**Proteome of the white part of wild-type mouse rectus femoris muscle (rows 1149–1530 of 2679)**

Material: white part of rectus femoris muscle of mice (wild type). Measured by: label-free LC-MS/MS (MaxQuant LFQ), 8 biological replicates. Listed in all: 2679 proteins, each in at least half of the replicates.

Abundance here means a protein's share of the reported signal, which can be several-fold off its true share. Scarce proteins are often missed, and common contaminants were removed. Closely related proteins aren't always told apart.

gene	protein_name	share (ppm)	seen_in
Ctsa	Lysosomal protective protein	17	8/8
Sgcd	Delta-sarcoglycan	17	8/8
Ptms	Parathymosin	17	8/8
Nsf	Vesicle-fusing ATPase	17	8/8
Ighm	Immunoglobulin heavy constant mu	17	8/8
Limch1	LIM and calponin homology domains-containing protein 1	17	8/8
Ppme1	Protein phosphatase methylesterase 1	17	8/8
Ubac1	Ubiquitin-associated domain-containing protein 1	17	8/8
Ddah2	Putative hydrolase DDAH2	17	8/8
Trim54	Tripartite motif-containing protein 54	17	8/8
Ppp1r2	Protein phosphatase inhibitor 2	17	8/8
Ociad2	OCIA domain-containing protein 2	17	8/8
Strn3	Striatin-3	17	8/8
Chchd3	MICOS complex subunit Mic19	17	8/8
B2m	Beta-2-microglobulin	17	8/8
Eif6	Eukaryotic translation initiation factor 6	17	8/8
Lamb1	Laminin subunit beta-1	17	8/8
Dynlrb1	Dynein light chain roadblock-type 1	17	8/8
Pafah1b2	Platelet-activating factor acetylhydrolase IB subunit alpha2	17	8/8
Rps6	Small ribosomal subunit protein eS6	17	8/8
Serpinb1a	Leukocyte elastase inhibitor A	17	8/8
Ube3a	Ubiquitin-protein ligase E3A	17	8/8
Ndufb6	NADH dehydrogenase [ubiquinone] 1 beta subcomplex subunit 6	17	8/8
Fdps	Farnesyl pyrophosphate synthase	17	8/8
Khk	Ketohexokinase	17	8/8
Snx2	Sorting nexin-2	16	8/8
Sirt5	NAD-dependent protein deacylase sirtuin-5, mitochondrial	16	8/8
Hsdl2	Hydroxysteroid dehydrogenase-like protein 2	16	8/8
Ppic	Peptidyl-prolyl cis-trans isomerase C	16	8/8
P01645	Ig kappa chain V-V region HP 93G7	16	8/8
Vps35	Vacuolar protein sorting-associated protein 35	16	8/8
Pcyt2	Ethanolamine-phosphate cytidylyltransferase	16	8/8
Glrx5	Glutaredoxin-related protein 5, mitochondrial	16	8/8
Eci2	Enoyl-CoA delta isomerase 2	16	8/8
Ubqln1	Ubiquilin-1	16	8/8
Ptma	Prothymosin alpha	16	8/8
Tom1l2	TOM1-like protein 2	16	8/8
Tollip	Toll-interacting protein	16	8/8
Apool	MICOS complex subunit Mic27	16	8/8
F2	Prothrombin	16	8/8
Eif2s3x	Eukaryotic translation initiation factor 2 subunit 3, X-linked	16	8/8
Cul1	Cullin-1	16	8/8
Lipe	Hormone-sensitive lipase	16	8/8
Rps13	Small ribosomal subunit protein uS15	16	8/8
Fdx1	Adrenodoxin, mitochondrial	16	8/8
Hspa13	Heat shock 70 kDa protein 13	16	8/8
Crkl	Crk-like protein	16	8/8
Npepl1	Probable aminopeptidase NPEPL1	16	8/8
Hspb8	Heat shock protein beta-8	16	8/8
Rps15a	Small ribosomal subunit protein uS8	16	8/8
Chchd2	Coiled-coil-helix-coiled-coil-helix domain-containing protein 2	16	8/8
Ufc1	Ubiquitin-fold modifier-conjugating enzyme 1	16	8/8
Gmfb	Glia maturation factor beta	16	8/8
Pkia	cAMP-dependent protein kinase inhibitor alpha	15	8/8
Lzic	Protein LZIC	15	8/8
Cul3	Cullin-3	15	8/8
Abce1	ATP-binding cassette sub-family E member 1	15	8/8
Btf3	Transcription factor BTF3	15	8/8
Rpn2	Dolichyl-diphosphooligosaccharide--protein glycosyltransferase subunit 2	15	8/8
Nomo1	BOS complex subunit NOMO1	15	8/8
Slc27a1	Long-chain fatty acid transport protein 1	15	8/8
Camk2d	Calcium/calmodulin-dependent protein kinase type II subunit delta	15	8/8
Ogt	UDP-N-acetylglucosamine--peptide N-acetylglucosaminyltransferase 110 kDa subunit	15	8/8
Rps10	Small ribosomal subunit protein eS10	15	8/8
Msra	Mitochondrial peptide methionine sulfoxide reductase	15	8/8
Sptbn1	Spectrin beta chain, non-erythrocytic 1	15	8/8
Rock2	Rho-associated protein kinase 2	15	7/8
H1-0	Histone H1.0	15	8/8
Tars3	Threonine--tRNA ligase 2, cytoplasmic	15	8/8
Rtn4ip1	NAD(P)H oxidoreductase RTN4IP1, mitochondrial	15	8/8
Txndc5	Thioredoxin domain-containing protein 5	15	8/8
QNG1	Queuosine 5'-phosphate N-glycosylase/hydrolase	15	8/8
Eif3c	Eukaryotic translation initiation factor 3 subunit C	15	8/8
Gna11	Guanine nucleotide-binding protein subunit alpha-11	15	8/8
S100a4	Protein S100-A4	15	7/8
Rala	Ras-related protein Ral-A	15	8/8
Pfdn5	Prefoldin subunit 5	15	8/8
Sephs1	Selenide, water dikinase 1	15	8/8
Trip10	Cdc42-interacting protein 4	15	8/8
Ufm1	Ubiquitin-fold modifier 1	15	8/8
Gnpda1	Glucosamine-6-phosphate deaminase 1	14	8/8
Eif3d	Eukaryotic translation initiation factor 3 subunit D	14	8/8
Serbp1	SERPINE1 mRNA-binding protein 1	14	8/8
Eif2s1	Eukaryotic translation initiation factor 2 subunit 1	14	8/8
Ppp2r5a	Serine/threonine-protein phosphatase 2A 56 kDa regulatory subunit alpha isoform	14	8/8
Apoe	Apolipoprotein E	14	8/8
Hddc2	5'-deoxynucleotidase HDDC2	14	8/8
Pfdn6	Prefoldin subunit 6	14	8/8
Igkv8-27	Immunoglobulin kappa chain variable 8-27	14	8/8
Ptprz1	Receptor-type tyrosine-protein phosphatase zeta	14	8/8
Lancl1	Glutathione S-transferase LANCL1	14	8/8
Mrc1	Macrophage mannose receptor 1	14	8/8
Ccdc134	Coiled-coil domain-containing protein 134	14	8/8
Slc44a2	Choline transporter-like protein 2	14	8/8
Rps5	Small ribosomal subunit protein uS7	14	8/8
Itih2	Inter-alpha-trypsin inhibitor heavy chain H2	14	8/8
Ptgr3	Prostaglandin reductase-3	14	8/8
Hras	GTPase HRas	14	8/8
Dffa	DNA fragmentation factor subunit alpha	14	8/8
Cutc	Copper homeostasis protein cutC homolog	14	8/8
Sri	Sorcin	14	8/8
Ostf1	Osteoclast-stimulating factor 1	14	8/8
Cpne3	Copine-3	14	8/8
Lamtor3	Ragulator complex protein LAMTOR3	14	8/8
Ace	Angiotensin-converting enzyme	14	8/8
Sdr39u1	Epimerase family protein SDR39U1	14	8/8
Igkv1-110	Ig kappa chain V-II region 26-10	14	8/8
Ahnak2		14	7/8
Rras2	Ras-related protein R-Ras2	13	8/8
Tsn	Translin	13	8/8
Minpp1	Multiple inositol polyphosphate phosphatase 1	13	8/8
Arhgdib	Rho GDP-dissociation inhibitor 2	13	8/8
Ufd1	Ubiquitin recognition factor in ER-associated degradation protein 1	13	8/8
Cpne1	Copine-1	13	8/8
Dazap1	DAZ-associated protein 1	13	8/8
Smpx	Small muscular protein	13	8/8
Tspan8	Tetraspanin-8	13	8/8
Txn2	Thioredoxin, mitochondrial	13	8/8
Bag6	Large proline-rich protein BAG6	13	8/8
Kyat3	Kynurenine--oxoglutarate transaminase 3	13	8/8
Tardbp	TAR DNA-binding protein 43	13	8/8
Naa15	N-alpha-acetyltransferase 15, NatA auxiliary subunit	13	8/8
Mlec	Malectin	13	8/8
Tor1b	Torsin-1B	13	8/8
Eif5	Eukaryotic translation initiation factor 5	13	8/8
Fmo1	Flavin-containing monooxygenase 1	13	8/8
Ap2b1	AP-2 complex subunit beta	13	8/8
Eef1e1	Eukaryotic translation elongation factor 1 epsilon-1	13	8/8
Carm1	Histone-arginine methyltransferase CARM1	13	8/8
Marchf5	E3 ubiquitin-protein ligase MARCHF5	13	7/8
Vta1	Vacuolar protein sorting-associated protein VTA1 homolog	13	8/8
Mettl26	Methyltransferase-like 26	13	8/8
Ube2b	Ubiquitin-conjugating enzyme E2 B	13	8/8
Tns1	Tensin-1	13	7/8
Ppp1ca	Serine/threonine-protein phosphatase PP1-alpha catalytic subunit	13	8/8
Rragc	Ras-related GTP-binding protein C	13	8/8
Tmed10	Transmembrane emp24 domain-containing protein 10	13	8/8
Afm	Afamin	13	8/8
Prxl2a	Peroxiredoxin-like 2A	13	8/8
Ddost	Dolichyl-diphosphooligosaccharide--protein glycosyltransferase 48 kDa subunit	13	8/8
Sqstm1	Sequestosome-1	13	8/8
Slc25a20	Mitochondrial carnitine/acylcarnitine carrier protein	13	8/8
Sec13	Protein SEC13 homolog	13	8/8
Elavl1	ELAV-like protein 1	13	8/8
RTRAF	RNA transcription, translation and transport factor protein	13	8/8
Dync1li1	Cytoplasmic dynein 1 light intermediate chain 1	13	8/8
Dpep1	Dipeptidase 1	13	7/8
Synpo	Synaptopodin	13	8/8
Rexo2	Oligoribonuclease, mitochondrial	13	8/8
Txndc12	Thioredoxin domain-containing protein 12	13	8/8
Gclm	Glutamate--cysteine ligase regulatory subunit	12	8/8
Dync1i2	Cytoplasmic dynein 1 intermediate chain 2	12	8/8
Szrd1	SUZ RNA-binding domain-containing	12	8/8
Nfu1	NFU1 iron-sulfur cluster scaffold homolog, mitochondrial	12	8/8
Pygl	Glycogen phosphorylase, liver form	12	8/8
Rtcb	RNA-splicing ligase RtcB homolog	12	8/8
Atp6v1e1	V-type proton ATPase subunit E 1	12	8/8
Mapkapk2	MAP kinase-activated protein kinase 2	12	8/8
Eif4g2	Eukaryotic translation initiation factor 4 gamma 2	12	8/8
Rabep1	Rab GTPase-binding effector protein 1	12	6/8
Prkn	E3 ubiquitin-protein ligase parkin	12	8/8
Capza2	F-actin-capping protein subunit alpha-2	12	8/8
Rpl7	Large ribosomal subunit protein uL30	12	8/8
Pdcd6	Programmed cell death protein 6	12	8/8
Mlip	Muscular LMNA-interacting protein	12	8/8
Hmbs	Porphobilinogen deaminase	12	8/8
Enoph1	Enolase-phosphatase E1	12	8/8
Hspbp1	Hsp70-binding protein 1	12	8/8
Tbca	Tubulin-specific chaperone A	12	8/8
Acad12	Acyl-Coenzyme A dehydrogenase family, member 12	12	8/8
Clu	Clusterin	12	8/8
Rab21	Ras-related protein Rab-21	12	8/8
Lamp1	Lysosome-associated membrane glycoprotein 1	12	7/8
Echdc1	Ethylmalonyl-CoA decarboxylase	12	8/8
Dpp9	Dipeptidyl peptidase 9	12	8/8
G6pdx	Glucose-6-phosphate 1-dehydrogenase X	12	8/8
Rcsd1	CapZ-interacting protein	12	8/8
Pfdn1	Prefoldin subunit 1	12	8/8
Atpaf1	ATP synthase mitochondrial F1 complex assembly factor 1	12	8/8
Ank1	Ankyrin-1	12	8/8
Eif3g	Eukaryotic translation initiation factor 3 subunit G	11	8/8
Pgm3	Phosphoacetylglucosamine mutase	11	8/8
H1-2	Histone H1.2	11	8/8
Sec23a	Protein transport protein Sec23A	11	8/8
Abcb7	Iron-sulfur clusters transporter ABCB7, mitochondrial	11	8/8
Nudc	Nuclear migration protein nudC	11	8/8
Eri3	ERI1 exoribonuclease 3	11	8/8
Cbfb	Core-binding factor subunit beta	11	8/8
Rps2	Small ribosomal subunit protein uS5	11	8/8
Gcsh	Glycine cleavage system H protein, mitochondrial	11	8/8
Arcn1	Coatomer subunit delta	11	8/8
Hnrnpc	Heterogeneous nuclear ribonucleoproteins C1/C2	11	8/8
Ppp1r1a	Protein phosphatase 1 regulatory subunit 1A	11	8/8
Nudt3	Diphosphoinositol polyphosphate phosphohydrolase 1	11	8/8
Rps14	Small ribosomal subunit protein uS11	11	8/8
Ctsl	Procathepsin L	11	8/8
Aoc3	Amine oxidase [copper-containing] 3	11	8/8
Surf4	Surfeit locus protein 4	11	8/8
Lcp1	Plastin-2	11	8/8
Khsrp	Far upstream element-binding protein 2	11	8/8
Kpna1	Importin subunit alpha-5	11	8/8
Sgcg	Gamma-sarcoglycan	11	8/8
Cacnb3	Voltage-dependent L-type calcium channel subunit beta-3	11	8/8
Serpina6	Corticosteroid-binding globulin	11	8/8
Cenpf	Centromere protein F	11	6/8
Nap1l1	Nucleosome assembly protein 1-like 1	11	8/8
Igkv8-28	Immunoglobulin kappa variable 8-28	11	8/8
Copb1	Coatomer subunit beta	11	8/8
Rpl10/Rpl10l	Large ribosomal subunit protein uL16	11	8/8
Celf1	CUGBP Elav-like family member 1	11	8/8
Ndufs4	NADH dehydrogenase [ubiquinone] iron-sulfur protein 4, mitochondrial	11	8/8
Ddx19a	ATP-dependent RNA helicase DDX19A	11	8/8
Timm9	Mitochondrial import inner membrane translocase subunit Tim9	11	8/8
Capg	Macrophage-capping protein	11	8/8
Aldh5a1	Succinate-semialdehyde dehydrogenase, mitochondrial	11	8/8
Mesd	LRP chaperone MESD	11	8/8
Arl3	ADP-ribosylation factor-like protein 3	10	8/8
Igkv4-57	Immunoglobulin kappa variable 4-57	10	4/8
Fyco1	FYVE and coiled-coil domain-containing protein 1	10	5/8
Selenof	Selenoprotein F	10	8/8
Ighg3	Ig gamma-3 chain C region	10	8/8
Eif4e3	Eukaryotic translation initiation factor 4E type 3	10	8/8
Septin8	Septin-8	10	6/8
Dcps	m7GpppX diphosphatase	10	8/8
Jpt1	Jupiter microtubule associated homolog 1	10	8/8
Hook3	Protein Hook homolog 3	10	8/8
Rtn3	Reticulon-3	10	8/8
Arpc2	Actin-related protein 2/3 complex subunit 2	10	8/8
Rpl18	Large ribosomal subunit protein eL18	10	8/8
Caprin1	Caprin-1	10	8/8
Tmod1	Tropomodulin-1	10	7/8
Bcap29	B-cell receptor-associated protein 29	10	8/8
Prkca	Protein kinase C alpha type	9.9	8/8
Ppp1r12b	Protein phosphatase 1 regulatory subunit 12B	9.9	8/8
Stk38	Serine/threonine-protein kinase 38	9.9	8/8
Capzb	F-actin-capping protein subunit beta	9.9	8/8
Col6a2	Collagen alpha-2(VI) chain	9.9	8/8
Bola3	BolA-like protein 3	9.8	8/8
Fam114a2	Protein FAM114A2	9.8	8/8
Sdhd	Succinate dehydrogenase [ubiquinone] cytochrome b small subunit, mitochondrial	9.8	8/8
Uchl1	Ubiquitin carboxyl-terminal hydrolase isozyme L1	9.8	8/8
Rps11	Small ribosomal subunit protein uS17	9.8	7/8
Cpox	Oxygen-dependent coproporphyrinogen-III oxidase, mitochondrial	9.7	8/8
Thtpa	Thiamine-triphosphatase	9.7	8/8
Cast	Calpastatin	9.7	8/8
Nif3l1	NIF3-like protein 1	9.6	8/8
Clta	Clathrin light chain A	9.6	8/8
Atp6v1h	V-type proton ATPase subunit H	9.5	8/8
Tatdn1	Deoxyribonuclease TATDN1	9.5	8/8
Q91V76	Ester hydrolase C11orf54 homolog	9.5	8/8
Cygb	Cytoglobin	9.5	7/8
Smc1a	Structural maintenance of chromosomes protein 1A	9.5	6/8
Slc16a3	Monocarboxylate transporter 4	9.5	8/8
Appl1	DCC-interacting protein 13-alpha	9.5	8/8
Rab5b	Ras-related protein Rab-5B	9.5	8/8
Gstt1	Glutathione S-transferase theta-1	9.5	8/8
Ociad1	OCIA domain-containing protein 1	9.4	8/8
Dglucy	D-glutamate cyclase, mitochondrial	9.4	8/8
Arf5	ADP-ribosylation factor 5	9.4	8/8
Azgp1	Zinc-alpha-2-glycoprotein	9.4	8/8
Sync	Syncoilin	9.4	8/8
Rpl6	Large ribosomal subunit protein eL6	9.4	8/8
Lgals3	Galectin-3	9.4	8/8
Slc12a2	Solute carrier family 12 member 2	9.3	8/8
Ggct	Gamma-glutamylcyclotransferase	9.3	8/8
Nagk	N-acetyl-D-glucosamine kinase	9.3	8/8
Aldh9a1	4-trimethylaminobutyraldehyde dehydrogenase	9.3	8/8
Ppil1	Peptidyl-prolyl cis-trans isomerase-like 1	9.3	8/8
Rps26	Small ribosomal subunit protein eS26	9.3	8/8
Pdk4	[Pyruvate dehydrogenase (acetyl-transferring)] kinase isozyme 4, mitochondrial	9.3	8/8
Creg1	Protein CREG1	9.3	8/8
Micos13	MICOS complex subunit MIC13	9.3	8/8
Celf2	CUGBP Elav-like family member 2	9.3	8/8
Fus	RNA-binding protein FUS	9.2	8/8
Ube2r2	Ubiquitin-conjugating enzyme E2 R2	9.1	8/8
Tmx3	Protein disulfide-isomerase TMX3	9.1	8/8
Actr1a	Alpha-centractin	9	8/8
Ube2f/Ube2fb	NEDD8-conjugating enzyme UBE2F	9	8/8
Gss	Glutathione synthetase	9	8/8
Arpc4	Actin-related protein 2/3 complex subunit 4	9	8/8
Ephx1	Epoxide hydrolase 1	9	8/8
Prorsd1	Prolyl-tRNA synthetase associated domain-containing protein 1	9	8/8
Eif3k	Eukaryotic translation initiation factor 3 subunit K	8.9	8/8
Camk1	Calcium/calmodulin-dependent protein kinase type 1	8.9	8/8
Rngtt	mRNA-capping enzyme	8.9	8/8
Aup1	Lipid droplet-regulating VLDL assembly factor AUP1	8.9	8/8
Acsl6	Long-chain-fatty-acid--CoA ligase 6	8.9	8/8
Ncl	Nucleolin	8.9	8/8
Clic1	Chloride intracellular channel protein 1	8.9	8/8
Coro1b	Coronin-1B	8.8	8/8
Vps28	Vacuolar protein sorting-associated protein 28 homolog	8.8	8/8
Cox8b	Cytochrome c oxidase subunit 8B, mitochondrial	8.8	6/8
Nudcd2	NudC domain-containing protein 2	8.8	8/8
Prkag3	5'-AMP-activated protein kinase subunit gamma-3	8.8	8/8
Flad1	FAD synthase	8.8	8/8
Marcks	Myristoylated alanine-rich C-kinase substrate	8.8	8/8
Oxsm	3-oxoacyl-[acyl-carrier-protein] synthase, mitochondrial	8.8	8/8
Rps21	Small ribosomal subunit protein eS21	8.8	8/8
Alpk3	Alpha-protein kinase 3	8.7	8/8
Igkv3-2	Ig kappa chain V-III region PC 2880/PC 1229	8.7	8/8
Mfap4	Microfibril-associated glycoprotein 4	8.7	8/8
Cavin4	Caveolae-associated protein 4	8.7	8/8
Farsb	Phenylalanine--tRNA ligase beta subunit	8.7	7/8
Myl6	Myosin light polypeptide 6	8.7	8/8
Lamb2	Laminin subunit beta-2	8.7	8/8
Pnpo	Pyridoxine-5'-phosphate oxidase	8.7	8/8
Rab3a	Ras-related protein Rab-3A	8.6	8/8
Ces1b	Carboxylic ester hydrolase	8.6	8/8
Rpl4	Large ribosomal subunit protein uL4	8.6	8/8
Tpd52	Tumor protein D52	8.6	8/8
Phykpl	5-phosphohydroxy-L-lysine phospho-lyase	8.6	8/8
Q8VE95	UPF0598 protein C8orf82 homolog	8.6	8/8
Rps20	Small ribosomal subunit protein uS10	8.5	8/8
Rpl15	Large ribosomal subunit protein eL15	8.5	8/8
Tuba1a	Tubulin alpha-1A chain	8.5	8/8
Mri1	Methylthioribose-1-phosphate isomerase	8.5	8/8
Dtd1	D-aminoacyl-tRNA deacylase 1	8.5	8/8
Hmox2	Heme oxygenase 2	8.4	8/8
Sord	Sorbitol dehydrogenase	8.4	8/8
Tmod4	Tropomodulin-4	8.4	8/8
Mob1b/Mob1a	MOB kinase activator 1B	8.4	8/8
Tmpo	Lamina-associated polypeptide 2, isoforms beta/delta/epsilon/gamma	8.4	8/8
Ado	2-aminoethanethiol dioxygenase	8.4	8/8
Por	NADPH--cytochrome P450 reductase	8.4	8/8
Cnbp	CCHC-type zinc finger nucleic acid binding protein	8.4	8/8
Pm20d2	Xaa-Arg dipeptidase	8.4	8/8
Akap12	A-kinase anchor protein 12	8.4	8/8
Afg3l2	Mitochondrial inner membrane m-AAA protease component AFG3L2	8.4	8/8
Mix23	Protein MIX23	8.4	8/8
Osbpl1a	Oxysterol-binding protein-related protein 1	8.4	8/8
Gng5	Guanine nucleotide-binding protein G(I)/G(S)/G(O) subunit gamma-5	8.4	8/8
Smpdl3a	Cyclic GMP-AMP phosphodiesterase SMPDL3A	8.4	8/8
Actr2	Actin-related protein 2	8.4	8/8
Lvrn	Aminopeptidase	8.4	8/8
Pgm5	Phosphoglucomutase-like protein 5	8.3	8/8
Isca2	Iron-sulfur cluster assembly 2 homolog, mitochondrial	8.3	8/8
Pin1	Peptidyl-prolyl cis-trans isomerase NIMA-interacting 1	8.3	8/8
Mmab	Corrinoid adenosyltransferase MMAB	8.3	8/8
Gbp9	Guanylate-binding protein 9	8.2	5/8
Sptb	Spectrin beta chain, erythrocytic	8.2	8/8
Actr1b	Beta-centractin	8.2	6/8
Arpc3	Actin-related protein 2/3 complex subunit 3	8.2	8/8
Ndufaf5	Arginine-hydroxylase NDUFAF5, mitochondrial	8.2	8/8
Myorg	Myogenesis-regulating glycosidase	8.2	8/8
Prkag1	5'-AMP-activated protein kinase subunit gamma-1	8.2	8/8
Trim28	Transcription intermediary factor 1-beta	8.2	7/8
Csnk2a1	Casein kinase II subunit alpha	8.1	8/8
Rps17	Small ribosomal subunit protein eS17	8.1	8/8
Map2k3	Dual specificity mitogen-activated protein kinase kinase 3	8.1	8/8
Uqcr11	Cytochrome b-c1 complex subunit 10	8.1	8/8
Acat2	Acetyl-CoA acetyltransferase, cytosolic	8	8/8
Pak2	Serine/threonine-protein kinase PAK 2	8	8/8
Lman1	Protein ERGIC-53	8	8/8
Esyt1	Extended synaptotagmin-1	8	8/8
Zbtb8os	Protein archease	7.9	8/8
Ndufa3	NADH dehydrogenase [ubiquinone] 1 alpha subcomplex subunit 3	7.9	7/8
Rnls	Renalase	7.9	7/8
Copa	Coatomer subunit alpha	7.9	8/8
Metap1	Methionine aminopeptidase 1	7.9	8/8
Galm	Galactose mutarotase	7.9	8/8
Rabggtb	Geranylgeranyl transferase type-2 subunit beta	7.8	8/8
Dnah7b	Dynein axonemal heavy chain 7	7.8	8/8
Ppm1f	Protein phosphatase 1F	7.8	8/8
Mapre1	Microtubule-associated protein RP/EB family member 1	7.8	8/8
Nt5c1a	Cytosolic 5'-nucleotidase 1A	7.8	8/8
Nudt16	U8 snoRNA-decapping enzyme	7.7	8/8
Ube2o	(E3-independent) E2 ubiquitin-conjugating enzyme UBE2O	7.7	8/8
Asl	Argininosuccinate lyase	7.7	8/8
Gmppb	Mannose-1-phosphate guanylyltransferase catalytic subunit beta	7.6	8/8
Abhd14b	Putative protein-lysine deacylase ABHD14B	7.6	8/8
Uros	Uroporphyrinogen-III synthase	7.6	8/8
Myh9	Myosin-9	7.6	8/8
Anpep	Aminopeptidase N	7.6	8/8
Snx12	Sorting nexin-12	7.6	8/8
Ctsz	Cathepsin Z	7.6	8/8
Bles03	UPF0696 protein C11orf68 homolog	7.6	8/8
Hikeshi	Protein Hikeshi	7.6	8/8
Hacd1	Very-long-chain (3R)-3-hydroxyacyl-CoA dehydratase 1	7.6	8/8
Trmt112	Multifunctional methyltransferase subunit TRM112-like protein	7.5	7/8
Wdsub1	WD repeat, SAM and U-box domain-containing protein 1	7.5	8/8
Mtnd5	NADH-ubiquinone oxidoreductase chain 5	7.5	8/8
Uba5	Ubiquitin-like modifier-activating enzyme 5	7.5	8/8